rpl22 (Large ribosomal subunit protein eL22) in Danio rerio

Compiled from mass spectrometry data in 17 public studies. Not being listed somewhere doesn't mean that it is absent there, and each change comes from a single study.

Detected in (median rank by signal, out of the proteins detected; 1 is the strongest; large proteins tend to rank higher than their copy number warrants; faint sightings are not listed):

- PAC2 cells [no. 57 of 6400 (1 study)]
- liver [no. 96 of 5200 (1 study)]
- larval trunk [no. 150 of 5700 (1 study)]
- endothelial cells [no. 150 of 2000 (1 study)]
- larva [no. 390 of 3700 (2 studies, 300 to 490)]
- embryo [no. 320 of 1500 (3 studies, 76 to 970)]
- atrium [no. 780 of 5300 (1 study)]
- eye [no. 450 of 1700 (2 studies, 320 to 570)]
- ventricle [no. 820 of 5000 (1 study)]
- telencephalon [no. 430 of 700 (1 study)]
- heart [no. 600 of 1200 (1 study)]
- testis [no. 650 of 1100 (1 study)]
- sperm [no. 3000 of 4700 (1 study)]

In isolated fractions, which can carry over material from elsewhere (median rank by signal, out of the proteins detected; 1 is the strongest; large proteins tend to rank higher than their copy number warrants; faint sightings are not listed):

- lens, cortex [no. 140 of 1600 (1 study)]
- lens, nucleus [no. 210 of 1500 (1 study)]